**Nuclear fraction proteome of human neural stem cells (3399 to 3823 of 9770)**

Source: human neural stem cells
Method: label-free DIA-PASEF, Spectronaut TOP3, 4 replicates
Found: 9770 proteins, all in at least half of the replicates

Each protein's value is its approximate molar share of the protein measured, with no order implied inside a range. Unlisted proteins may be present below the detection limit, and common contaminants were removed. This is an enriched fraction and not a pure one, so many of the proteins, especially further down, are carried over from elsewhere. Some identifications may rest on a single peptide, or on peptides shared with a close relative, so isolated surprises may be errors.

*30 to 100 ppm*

| Gene | Protein name |
| --- | --- |
| AASS | Alpha-aminoadipic semialdehyde synthase, mitochondrial |
| ABCB7 | Iron-sulfur clusters transporter ABCB7, mitochondrial |
| ACACA | Acetyl-CoA carboxylase 1 |
| ACBD3 | Golgi resident protein GCP60 |
| ADAM17 | Disintegrin and metalloproteinase domain-containing protein 17 |
| ADAM19 | Disintegrin and metalloproteinase domain-containing protein 19 |
| ADAM22 | Disintegrin and metalloproteinase domain-containing protein 22 |
| AGO1 | Protein argonaute-1 |
| AHNAK | Neuroblast differentiation-associated protein AHNAK |
| AKAP9 | A-kinase anchor protein 9 |
| ALDH16A1 | Aldehyde dehydrogenase family 16 member A1 |
| ALDH1B1 | Aldehyde dehydrogenase X, mitochondrial |
| ANK2 | Ankyrin-2 |
| ANKRD11 | Ankyrin repeat domain-containing protein 11 |
| ANO6 | Anoctamin-6 |
| AP3M1 | AP-3 complex subunit mu-1 |
| APH1B | Gamma-secretase subunit APH-1B |
| ARFGAP2 | ADP-ribosylation factor GTPase-activating protein 2 |
| ARHGEF39 | Rho guanine nucleotide exchange factor 39 |
| ARHGEF40 | Rho guanine nucleotide exchange factor 40 |
| ARHGEF7 | Rho guanine nucleotide exchange factor 7 |
| ARMCX1 | Armadillo repeat-containing X-linked protein 1 |
| ARRB2 | Beta-arrestin-2 |
| ASAH1 | Acid ceramidase |
| ASF1B | Histone chaperone ASF1B |
| ATF3 | Cyclic AMP-dependent transcription factor ATF-3 |
| ATP11C | Phospholipid-transporting ATPase IG |
| ATP2C1 | Calcium-transporting ATPase type 2C member 1 |
| ATP6V1F | V-type proton ATPase subunit F |
| ATP6V1G1 | V-type proton ATPase subunit G 1 |
| ATRAID | All-trans retinoic acid-induced differentiation factor |
| ATXN2 | Ataxin-2 |
| AUP1 | Lipid droplet-regulating VLDL assembly factor AUP1 |
| AURKA | Aurora kinase A |
| AXL | Tyrosine-protein kinase receptor UFO |
| BAG5 | BAG family molecular chaperone regulator 5 |
| BAIAP2L1 | BAR/IMD domain-containing adapter protein 2-like 1 |
| BCKDHA | 2-oxoisovalerate dehydrogenase subunit alpha, mitochondrial |
| BDH2 | Dehydrogenase/reductase SDR family member 6 |
| BPHL | Serine hydrolase BPHL |
| BPNT2 | Golgi-resident adenosine 3',5'-bisphosphate 3'-phosphatase |
| BRPF3 | Bromodomain and PHD finger-containing protein 3 |
| C1orf52 | UPF0690 protein C1orf52 |
| C8orf82 | UPF0598 protein C8orf82 |
| CAAP1 | Caspase activity and apoptosis inhibitor 1 |
| CAMSAP3 | Calmodulin-regulated spectrin-associated protein 3 |
| CAPN1 | Calpain-1 catalytic subunit |
| CASKIN1 | Caskin-1 |
| CAST | Calpastatin |
| CCNB2 | G2/mitotic-specific cyclin-B2 |
| CCNK | Cyclin-K |
| CD320 | CD320 antigen |
| CDK13 | Cyclin-dependent kinase 13 |
| CENPA | Histone H3-like centromeric protein A |
| CENPQ | Centromere protein Q |
| CENPT | Centromere protein T |
| CFL2 | Cofilin-2 |
| CHEK2 | Serine/threonine-protein kinase Chk2 |
| CHMP4A | Charged multivesicular body protein 4a |
| CLCC1 | Chloride channel CLIC-like protein 1 |
| CLDN12 | Claudin-12 |
| CLP1 | Polyribonucleotide 5'-hydroxyl-kinase Clp1 |
| CLPP | ATP-dependent Clp protease proteolytic subunit, mitochondrial |
| CNIH1 | Protein cornichon homolog 1 |
| CNOT10 | CCR4-NOT transcription complex subunit 10 |
| CNTNAP3 | Contactin-associated protein-like 3 |
| COL5A2 | Collagen alpha-2(V) chain |
| COMMD2 | COMM domain-containing protein 2 |
| COPZ1 | Coatomer subunit zeta-1 |
| COX5B | Cytochrome c oxidase subunit 5B, mitochondrial |
| COX7B | Cytochrome c oxidase subunit 7B, mitochondrial |
| CPNE1 | Copine-1 |
| CPXM1 | Probable carboxypeptidase X1 |
| CRIPT | Cysteine-rich PDZ-binding protein |
| CRYZL1 | Quinone oxidoreductase-like protein 1 |
| CSNK1G3 | Casein kinase I isoform gamma-3 |
| CSRP1 | Cysteine and glycine-rich protein 1 |
| CUL2 | Cullin-2 |
| CUL5 | Cullin-5 |
| CUSTOS | Protein CUSTOS |
| CUTC | Copper homeostasis protein cutC homolog |
| CYB5R1 | NADH-cytochrome b5 reductase 1 |
| CYP2S1 | Cytochrome P450 2S1 |
| DAAM1 | Disheveled-associated activator of morphogenesis 1 |
| DBR1 | Lariat debranching enzyme |
| DBT | Lipoamide acyltransferase component of branched-chain alpha-keto acid dehydrogenase complex, mitochondrial |
| DCAF1 | DDB1- and CUL4-associated factor 1 |
| DCAF12 | DDB1- and CUL4-associated factor 12 |
| DCTN5 | Dynactin subunit 5 |
| DCUN1D5 | DCN1-like protein 5 |
| DCXR | L-xylulose reductase |
| DDT | D-dopachrome decarboxylase |
| DDX28 | Probable ATP-dependent RNA helicase DDX28 |
| DDX31 | ATP-dependent DNA helicase DDX31 |
| DEAF1 | Deformed epidermal autoregulatory factor 1 homolog |
| DENND5B | DENN domain-containing protein 5B |
| DENND6A | Protein DENND6A |
| DERL2 | Derlin-2 |
| DHX34 | Probable ATP-dependent RNA helicase DHX34 |
| DICER1 | Endoribonuclease Dicer |
| DIXDC1 | Dixin |
| DNAJB6 | DnaJ homolog subfamily B member 6 |
| DOCK11 | Dedicator of cytokinesis protein 11 |
| DPAGT1 | UDP-N-acetylglucosamine--dolichyl-phosphate N-acetylglucosaminephosphotransferase |
| DPCD | Protein DPCD |
| DPY19L1 | Protein C-mannosyl-transferase DPY19L1 |
| DUT | Deoxyuridine 5'-triphosphate nucleotidohydrolase, mitochondrial |
| DYNC1LI2 | Cytoplasmic dynein 1 light intermediate chain 2 |
| DYNLT1 | Dynein light chain Tctex-type 1 |
| E2F7 | Transcription factor E2F7 |
| EDC4 | Enhancer of mRNA-decapping protein 4 |
| EHBP1 | EH domain-binding protein 1 |
| EIF2B3 | Translation initiation factor eIF2B subunit gamma |
| EIF2B4 | Translation initiation factor eIF2B subunit delta |
| ELAVL2 | ELAV-like protein 2 |
| ELMO2 | Engulfment and cell motility protein 2 |
| EMC8 | ER membrane protein complex subunit 8 |
| EML3 | Echinoderm microtubule-associated protein-like 3 |
| ENGASE | Cytosolic endo-beta-N-acetylglucosaminidase |
| ENO2 | Gamma-enolase |
| EP300 | Histone acetyltransferase p300 |
| EPS15 | Epidermal growth factor receptor substrate 15 |
| ERI1 | 3'-5' exoribonuclease 1 |
| FAF1 | FAS-associated factor 1 |
| FAM133B | Protein FAM133B |
| FAM171A2 | Protein FAM171A2 |
| FAM177A1 | Protein FAM177A1 |
| FAM234A | Protein FAM234A |
| FAM76B | Protein FAM76B |
| FAM8A1 | Protein FAM8A1 |
| FAT4 | Protocadherin Fat 4 |
| FBXL12 | F-box/LRR-repeat protein 12 |
| FBXW8 | F-box/WD repeat-containing protein 8 |
| FER | Tyrosine-protein kinase Fer |
| FGFR3 | Fibroblast growth factor receptor 3 |
| FILIP1 | Filamin-A-interacting protein 1 |
| FRAS1 | Extracellular matrix organizing protein FRAS1 |
| FSAF1 | 40S small subunit processome assembly factor 1 |
| FZD5 | Frizzled-5 |
| GCN1 | Stalled ribosome sensor GCN1 |
| GET3 | ATPase GET3 |
| GGA2 | ADP-ribosylation factor-binding protein GGA2 |
| GHITM | Growth hormone-inducible transmembrane protein |
| GIGYF2 | GRB10-interacting GYF protein 2 |
| GNG4 | Guanine nucleotide-binding protein G(I)/G(S)/G(O) subunit gamma-4 |
| GNPDA1 | Glucosamine-6-phosphate deaminase 1 |
| GPS2 | G protein pathway suppressor 2 |
| GRB10 | Growth factor receptor-bound protein 10 |
| GSR | Glutathione reductase, mitochondrial |
| GSTM2 | Glutathione S-transferase Mu 2 |
| GTF2A2 | Transcription initiation factor IIA subunit 2 |
| GTF2E1 | General transcription factor IIE subunit 1 |
| GTPBP3 | 5-taurinomethyluridine-[tRNA] synthase subunit GTPB3, mitochondrial |
| GTPBP6 | Putative GTP-binding protein 6 |
| H3C15 | Histone H3.2 |
| HAUS4 | HAUS augmin-like complex subunit 4 |
| HAUS8 | HAUS augmin-like complex subunit 8 |
| HCCS | Holocytochrome c-type synthase |
| HDAC3 | Histone deacetylase 3 |
| HECTD1 | E3 ubiquitin-protein ligase HECTD1 |
| HEXA | Beta-hexosaminidase subunit alpha |
| HGS | Hepatocyte growth factor-regulated tyrosine kinase substrate |
| HIBADH | 3-hydroxyisobutyrate dehydrogenase, mitochondrial |
| HK2 | Hexokinase-2 |
| HMMR | Hyaluronan mediated motility receptor |
| HNRNPA1L2 | Heterogeneous nuclear ribonucleoprotein A1-like 2 |
| HPRT1 | Hypoxanthine-guanine phosphoribosyltransferase |
| HSD17B8 | (3R)-3-hydroxyacyl-CoA dehydrogenase |
| IBA57 | Iron-sulfur cluster assembly factor IBA57, mitochondrial |
| IDE | Insulin-degrading enzyme |
| IFT140 | Intraflagellar transport protein 140 homolog |
| IGSF3 | Immunoglobulin superfamily member 3 |
| IL1RAP | Interleukin-1 receptor accessory protein |
| IMPA1 | Inositol monophosphatase 1 |
| IMPDH1 | Inosine-5'-monophosphate dehydrogenase 1 |
| ING4 | Inhibitor of growth protein 4 |
| IPO8 | Importin-8 |
| IRF2BP1 | Interferon regulatory factor 2-binding protein 1 |
| ITGA1 | Integrin alpha-1 |
| ITPR1 | Inositol 1,4,5-trisphosphate-gated calcium channel ITPR1 |
| JARID2 | Protein Jumonji |
| JRKL | Jerky protein homolog-like |
| KBTBD7 | Kelch repeat and BTB domain-containing protein 7 |
| KDM4A | Lysine-specific demethylase 4A |
| KIF18B | Kinesin-like protein KIF18B |
| KLHL20 | Kelch-like protein 20 |
| KMT2A | Histone-lysine N-methyltransferase 2A |
| KMT2C | Histone-lysine N-methyltransferase 2C |
| LAMA5 | Laminin subunit alpha-5 |
| LANCL2 | LanC-like protein 2 |
| LENG8 | Leukocyte receptor cluster member 8 |
| LGALS7 | Galectin-7 |
| LNPEP | Leucyl-cystinyl aminopeptidase |
| LRBA | Lipopolysaccharide-responsive and beige-like anchor protein |
| MACROD1 | ADP-ribose glycohydrolase MACROD1 |
| MAN2A1 | Alpha-mannosidase 2 |
| MCAT | Malonyl-CoA-acyl carrier protein transacylase, mitochondrial |
| MCM10 | Protein MCM10 homolog |
| MCM3AP | Germinal-center associated nuclear protein |
| MEAK7 | MTOR-associated protein MEAK7 |
| MED17 | Mediator of RNA polymerase II transcription subunit 17 |
| MED20 | Mediator of RNA polymerase II transcription subunit 20 |
| MED24 | Mediator of RNA polymerase II transcription subunit 24 |
| MFF | Mitochondrial fission factor |
| MIA2 | Melanoma inhibitory activity protein 2 |
| MICAL1 | [F-actin]-monooxygenase MICAL1 |
| MICAL3 | [F-actin]-monooxygenase MICAL3 |
| MIER1 | Mesoderm induction early response protein 1 |
| MMRN1 | Multimerin-1 |
| MPHOSPH6 | M-phase phosphoprotein 6 |
| MPND | MPN domain-containing protein |
| MPPED1 | Metallophosphoesterase domain-containing protein 1 |
| MRPL14 | Large ribosomal subunit protein uL14m |
| MRPL2 | Large ribosomal subunit protein uL2m |
| MRPL34 | Large ribosomal subunit protein bL34m |
| MRRF | Ribosome-recycling factor, mitochondrial |
| MTERF3 | Transcription termination factor 3, mitochondrial |
| MTRES1 | Mitochondrial transcription rescue factor 1 |
| MYG1 | MYG1 exonuclease |
| MYH13 | Myosin-13 |
| MYL6B | Myosin light chain 6B |
| NAE1 | NEDD8-activating enzyme E1 regulatory subunit |
| NAPG | Gamma-soluble NSF attachment protein |
| NARS2 | Asparaginyl-tRNA synthetase |
| NBAS | NBAS subunit of NRZ tethering complex |
| NDUFA11 | NADH dehydrogenase [ubiquinone] 1 alpha subcomplex subunit 11 |
| NDUFB5 | NADH dehydrogenase [ubiquinone] 1 beta subcomplex subunit 5, mitochondrial |
| NDUFB8 | NADH dehydrogenase [ubiquinone] 1 beta subcomplex subunit 8, mitochondrial |
| NDUFC2 | NADH dehydrogenase [ubiquinone] 1 subunit C2 |
| NECTIN1 | Nectin-1 |
| NEDD4L | E3 ubiquitin-protein ligase NEDD4-like |
| NEFL | Neurofilament light polypeptide |
| NEFM | Neurofilament medium polypeptide |
| NEK2 | Serine/threonine-protein kinase Nek2 |
| NEXN | Nexilin |
| NFXL1 | NF-X1-type zinc finger protein NFXL1 |
| NFYA | Nuclear transcription factor Y subunit alpha |
| NHLRC2 | NHL repeat-containing protein 2 |
| NKAP | NF-kappa-B-activating protein |
| NLN | Neurolysin, mitochondrial |
| NOTCH3 | Neurogenic locus notch homolog protein 3 |
| NRCAM | Neuronal cell adhesion molecule |
| NSL1 | Kinetochore-associated protein NSL1 homolog |
| NSUN2 | RNA cytosine C(5)-methyltransferase NSUN2 |
| NSUN4 | 5-cytosine rRNA methyltransferase NSUN4 |
| OGFOD1 | Prolyl 3-hydroxylase OGFOD1 |
| ORC6 | Origin recognition complex subunit 6 |
| OXCT1 | Succinyl-CoA:3-ketoacid coenzyme A transferase 1, mitochondrial |
| P3H3 | Prolyl 3-hydroxylase 3 |
| PAK1 | Serine/threonine-protein kinase PAK 1 |
| PANX1 | Pannexin-1 |
| PBX3 | Pre-B-cell leukemia transcription factor 3 |
| PCBP4 | Poly(rC)-binding protein 4 |
| PDE6D | Retinal rod rhodopsin-sensitive cGMP 3',5'-cyclic phosphodiesterase subunit delta |
| PDLIM4 | PDZ and LIM domain protein 4 |
| PEX11B | Peroxisomal membrane protein 11B |
| PFKM | ATP-dependent 6-phosphofructokinase, muscle type |
| PFKP | ATP-dependent 6-phosphofructokinase, platelet type |
| PHC1 | Polyhomeotic-like protein 1 |
| PHF20 | PHD finger protein 20 |
| PHLDB2 | Pleckstrin homology-like domain family B member 2 |
| PI4K2A | Phosphatidylinositol 4-kinase type 2-alpha |
| PITPNB | Phosphatidylinositol transfer protein beta isoform |
| PITPNM1 | Membrane-associated phosphatidylinositol transfer protein 1 |
| PKD2 | Polycystin-2 |
| PLAA | Phospholipase A-2-activating protein |
| PLBD2 | Putative phospholipase B-like 2 |
| PLCD1 | 1-phosphatidylinositol 4,5-bisphosphate phosphodiesterase delta-1 |
| PLCH1 | 1-phosphatidylinositol 4,5-bisphosphate phosphodiesterase eta-1 |
| PLEKHG6 | Pleckstrin homology domain-containing family G member 6 |
| PLP1 | Myelin proteolipid protein |
| PLS3 | Plastin-3 |
| PLXDC2 | Plexin domain-containing protein 2 |
| PLXNC1 | Plexin-C1 |
| PML | Protein PML |
| PMS1 | PMS1 protein homolog 1 |
| PNP | Purine nucleoside phosphorylase |
| PNPLA6 | Patatin-like phospholipase domain-containing protein 6 |
| POLG | DNA polymerase subunit gamma-1 |
| PPIL2 | RING-type E3 ubiquitin-protein ligase PPIL2 |
| PPP2R5D | Serine/threonine-protein phosphatase 2A 56 kDa regulatory subunit delta isoform |
| PPP4R3A | Serine/threonine-protein phosphatase 4 regulatory subunit 3A |
| PRCP | Lysosomal Pro-X carboxypeptidase |
| PREP | Prolyl endopeptidase |
| PRKRIP1 | PRKR-interacting protein 1 |
| PRPF40B | Pre-mRNA-processing factor 40 homolog B |
| PSMD13 | 26S proteasome non-ATPase regulatory subunit 13 |
| PSME3 | Proteasome activator complex subunit 3 |
| PSMG1 | Proteasome assembly chaperone 1 |
| PTK2 | Focal adhesion kinase 1 |
| PTRH2 | Peptidyl-tRNA hydrolase 2, mitochondrial |
| QPCTL | Glutaminyl-peptide cyclotransferase-like protein |
| QTRT1 | Queuine tRNA-ribosyltransferase catalytic subunit 1 |
| RAB4A | Ras-related protein Rab-4A |
| RAB5IF | GEL complex subunit OPTI |
| RAD17 | Cell cycle checkpoint protein RAD17 |
| RANBP3 | Ran-binding protein 3 |
| RASA3 | Ras GTPase-activating protein 3 |
| RBFOX2 | RNA binding protein fox-1 homolog 2 |
| RBIS | Ribosomal biogenesis factor |
| RBM23 | Probable RNA-binding protein 23 |
| RBP1 | Retinol-binding protein 1 |
| REPS1 | RalBP1-associated Eps domain-containing protein 1 |
| RIPOR2 | Rho family-interacting cell polarization regulator 2 |
| RMDN3 | Regulator of microtubule dynamics protein 3 |
| RMND1 | Required for meiotic nuclear division protein 1 homolog |
| RNGTT | mRNA-capping enzyme |
| RPL26L1 | Ribosomal protein uL24-like |
| RPP40 | Ribonuclease P protein subunit p40 |
| RPS19BP1 | Active regulator of SIRT1 |
| RREB1 | Ras-responsive element-binding protein 1 |
| RRP8 | Ribosomal RNA-processing protein 8 |
| RSPO2 | R-spondin-2 |
| SAAL1 | Protein SAAL1 |
| SAMD4B | Protein Smaug homolog 2 |
| SCAP | Sterol regulatory element-binding protein cleavage-activating protein |
| SCFD2 | Sec1 family domain-containing protein 2 |
| SCYL1 | N-terminal kinase-like protein |
| SCYL2 | SCY1-like protein 2 |
| SDC4 | Syndecan-4 |
| SEC16A | Protein transport protein Sec16A |
| SEC61A2 | Protein transport protein Sec61 subunit alpha isoform 2 |
| SELENBP1 | Methanethiol oxidase |
| SENP1 | Sentrin-specific protease 1 |
| SEPTIN3 | Neuronal-specific septin-3 |
| SETD2 | Histone-lysine N-methyltransferase SETD2 |
| SETMAR | Histone-lysine N-methyltransferase SETMAR |
| SETX | Probable helicase senataxin |
| SFXN2 | Sideroflexin-2 |
| SH3GL1 | Endophilin-A2 |
| SHMT1 | Serine hydroxymethyltransferase, cytosolic |
| SIPA1L1 | Signal-induced proliferation-associated 1-like protein 1 |
| SLC25A21 | Mitochondrial 2-oxodicarboxylate carrier |
| SLC35A4 | SLC35A4 upstream open reading frame protein |
| SLC4A2 | Anion exchange protein 2 |
| SLIT2 | Slit homolog 2 protein |
| SLK | STE20-like serine/threonine-protein kinase |
| SMAD5 | Mothers against decapentaplegic homolog 5 |
| SMCO4 | Single-pass membrane and coiled-coil domain-containing protein 4 |
| SMN1 | Survival motor neuron protein |
| SNX3 | Sorting nexin-3 |
| SNX5 | Sorting nexin-5 |
| SPAG9 | C-Jun-amino-terminal kinase-interacting protein 4 |
| SPATS2 | Spermatogenesis-associated serine-rich protein 2 |
| SPINT2 | Kunitz-type protease inhibitor 2 |
| STAM | Signal transducing adapter molecule 1 |
| STARD3NL | STARD3 N-terminal-like protein |
| STIM1 | Stromal interaction molecule 1 |
| STK26 | Serine/threonine-protein kinase 26 |
| STRN3 | Striatin-3 |
| STX6 | Syntaxin-6 |
| SUCLA2 | Succinate--CoA ligase [ADP-forming] subunit beta, mitochondrial |
| SUPT7L | STAGA complex 65 subunit gamma |
| SURF6 | Surfeit locus protein 6 |
| TADA2B | Transcriptional adapter 2-beta |
| TAF11 | Transcription initiation factor TFIID subunit 11 |
| TAF6 | Transcription initiation factor TFIID subunit 6 |
| TAMM41 | Phosphatidate cytidylyltransferase, mitochondrial |
| TARBP2 | RISC-loading complex subunit TARBP2 |
| TBC1D15 | TBC1 domain family member 15 |
| TBCC | Tubulin-specific chaperone C |
| TBCE | Tubulin-specific chaperone E |
| TCEA2 | Transcription elongation factor A protein 2 |
| TERF1 | Telomeric repeat-binding factor 1 |
| THAP11 | THAP domain-containing protein 11 |
| TIGD2 | Tigger transposable element-derived protein 2 |
| TIMM50 | Mitochondrial import inner membrane translocase subunit TIM50 |
| TIPRL | TIP41-like protein |
| TLCD3A | TLC domain-containing protein 3A |
| TM4SF4 | Transmembrane 4 L6 family member 4 |
| TMEM38B | Trimeric intracellular cation channel type B |
| TMEM53 | Transmembrane protein 53 |
| TOLLIP | Toll-interacting protein |
| TOMM5 | Mitochondrial import receptor subunit TOM5 homolog |
| TOMM7 | Mitochondrial import receptor subunit TOM7 homolog |
| TOP3A | DNA topoisomerase 3-alpha |
| TP53BP2 | Apoptosis-stimulating of p53 protein 2 |
| TRAF3IP1 | TRAF3-interacting protein 1 |
| TRAPPC8 | Trafficking protein particle complex subunit 8 |
| TRIM13 | E3 ubiquitin-protein ligase TRIM13 |
| TRIM25 | E3 ubiquitin/ISG15 ligase TRIM25 |
| TRIP4 | Activating signal cointegrator 1 |
| TRIP6 | Thyroid receptor-interacting protein 6 |
| TRMT1L | tRNA (guanine(27)-N(2))-dimethyltransferase |
| TTF2 | Transcription termination factor 2 |
| TTLL12 | Tubulin--tyrosine ligase-like protein 12 |
| TUBG1 | Tubulin gamma-1 chain |
| TXNDC15 | Thioredoxin domain-containing protein 15 |
| TYMS | Thymidylate synthase |
| UBE2H | Ubiquitin-conjugating enzyme E2 H |
| UBE2T | Ubiquitin-conjugating enzyme E2 T |
| UBE3C | Ubiquitin-protein ligase E3C |
| UBLCP1 | Ubiquitin-like domain-containing CTD phosphatase 1 |
| UBXN7 | UBX domain-containing protein 7 |
| ULK1 | Serine/threonine-protein kinase ULK1 |
| UQCR11 | Cytochrome b-c1 complex subunit 10 |
| USO1 | General vesicular transport factor p115 |
| USP22 | Ubiquitin carboxyl-terminal hydrolase 22 |
| USP6NL | USP6 N-terminal-like protein |
| UTP11 | Probable U3 small nucleolar RNA-associated protein 11 |
| VAMP2 | Vesicle-associated membrane protein 2 |
| VPS36 | Vacuolar protein-sorting-associated protein 36 |
| VPS52 | Vacuolar protein sorting-associated protein 52 homolog |
| WARS2 | Tryptophan--tRNA ligase, mitochondrial |
| WASF1 | Actin-binding protein WASF1 |
| WASF3 | Actin-binding protein WASF3 |
| WRAP53 | Telomerase Cajal body protein 1 |
| XPNPEP1 | Xaa-Pro aminopeptidase 1 |
| XPNPEP3 | Xaa-Pro aminopeptidase 3 |
| YAF2 | YY1-associated factor 2 |
| YIPF6 | Protein YIPF6 |
| YKT6 | Synaptobrevin homolog YKT6 |
| YME1L1 | ATP-dependent zinc metalloprotease YME1L1 |
| ZBTB14 | Zinc finger and BTB domain-containing protein 14 |
| ZKSCAN8 | Zinc finger protein with KRAB and SCAN domains 8 |
| ZNF106 | Zinc finger protein 106 |
| ZNF131 | Zinc finger protein 131 |
| ZNF260 | Zinc finger protein 260 |
| ZNF3 | Zinc finger protein 3 |
| ZNF318 | Zinc finger protein 318 |
| ZNF580 | Zinc finger protein 580 |
| ZNF593 | Zinc finger protein 593 |
| ZNF830 | Zinc finger protein 830 |
| ZYX | Zyxin |
| ZZEF1 | Zinc finger ZZ-type and EF-hand domain-containing protein 1 |